== RPL6 – Large ribosomal subunit protein eL6, Sus scrofa ==

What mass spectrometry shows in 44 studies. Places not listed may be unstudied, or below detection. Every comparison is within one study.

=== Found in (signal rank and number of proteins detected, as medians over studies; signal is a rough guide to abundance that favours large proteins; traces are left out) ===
pancreatic ductal organoids | #78 of 8300 (1 study)
pituitary gland | #100 of 6400 (1 study)
pancreas | #130 of 6500 (2 studies, 24 to 230)
IPEC-J2 cells (Sus scrofa with Salmonella enterica) | #84 of 2100 (1 study)
cecum | #120 of 3500 (1 study)
IPEC-J2 cells | #110 of 2000 (1 study)
small intestine submucosa | #93 of 1300 (1 study)
monocyte-derived macrophages (Sus scrofa with Suid alphaherpesvirus 1) | #37 of 200 (1 study)
peripheral blood mononuclear cells | #140 of 2800 (1 study)
muscle satellite cells | #140 of 2700 (1 study)
proximal colon | #210 of 3500 (1 study)
bladder urothelium | #81 of 490 (1 study)
WSL cells | #220 of 3300 (2 studies, 200 to 250)
jejunum | #250 of 3500 (1 study)
left atrium | #300 of 5200 (1 study)
right ventricle | #300 of 5000 (1 study)
left ventricle | #310 of 5000 (1 study)
right atrium | #330 of 5200 (1 study)
distal colon | #260 of 3200 (1 study)
lung | #370 of 6100 (1 study)
mandibular alveolar bone | #110 of 400 (1 study)
monocyte-derived macrophages (Sus scrofa with African swine fever virus) | #110 of 420 (2 studies, 57 to 170)
articular cartilage | #130 of 520 (1 study)
liver | #390 of 3700 (2 studies, 380 to 390)
WSL-R cells | #130 of 390 (1 study)
jejunum (Sus scrofa domesticus with Porcine epidemic diarrhea virus) | #240 of 1300 (1 study)
maxillary alveolar bone | #150 of 430 (1 study)
jejunum | #270 of 1300 (1 study)
monocyte-derived macrophages | #120 of 270 (2 studies, 37 to 210)
ileum | #440 of 3300 (1 study)
skeletal muscle | #360 of 2100 (3 studies, 280 to 890)
duodenum | #500 of 3500 (1 study)
liver | #330 of 1500 (1 study)
skeletal muscle (thigh) | #380 of 1700 (1 study)
skeletal muscle (upper arm) | #390 of 1600 (1 study)
anterior pituitary cells | #800 of 6400 (1 study)
vocal fold | #400 of 1600 (1 study)
kidney | #590 of 3300 (1 study)
stomach fundus | #500 of 2400 (1 study)
caudate nucleus | #800 of 5100 (1 study)
biceps femoris muscle | #350 of 910 (1 study)
triceps brachii muscle | #380 of 950 (1 study)
longissimus dorsi muscle | #870 of 5100 (1 study)
heart left ventricle | #800 of 3500 (1 study)
cerebral cortex | #920 of 4600 (1 study)
airway leukocytes | #700 of 2400 (1 study)
heart | #600 of 1700 (3 studies, 590 to 790)
artery | #660 of 2100 (1 study)
stomach pylorus | #850 of 3000 (1 study)
breast | #750 of 2200 (1 study)
lung | #1000 of 2800 (2 studies, 43 to 2000)
granulosa cells | #1400 of 3700 (2 studies, 520 to 2300)
oocytes | #980 of 1700 (1 study)
endometrium | #2000 of 5100 (1 study)
lung upper lobe | #2000 of 2900 (1 study)
lung lower lobe | #2200 of 3200 (1 study)

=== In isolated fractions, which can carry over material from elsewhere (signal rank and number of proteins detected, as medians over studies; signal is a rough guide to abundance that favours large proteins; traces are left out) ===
small intestine, decellularized extracellular matrix | #89 of 730 (1 study)
small intestine, extracellular matrix | #110 of 700 (1 study)
stomach, decellularized extracellular matrix | #120 of 660 (1 study)
liver, microsomes | #230 of 1000 (2 studies, 46 to 410)
gastric parietal cells, stimulation-associated vesicles | #420 of 2400 (1 study)
gastric parietal cells, tubulovesicles | #440 of 2400 (1 study)

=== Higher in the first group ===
postnatal day 3 vs adult — liver microsomes of Göttingen minipigs — 1.6x (n=4)
postnatal day 1 vs adult — liver microsomes of Göttingen minipigs — 1.7x (n=4)
gestational day 108 vs adult — liver microsomes of Göttingen minipigs — 1.7x (n=4)

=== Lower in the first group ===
240 days vs 60 days of age — backfat of Ningxiang barrow pigs — 1.4x (n=3)
endpoint after lavage and harmful ventilation vs before injury — lung biopsies of anaesthetised Yorkshire pigs — 3.7x (n=2)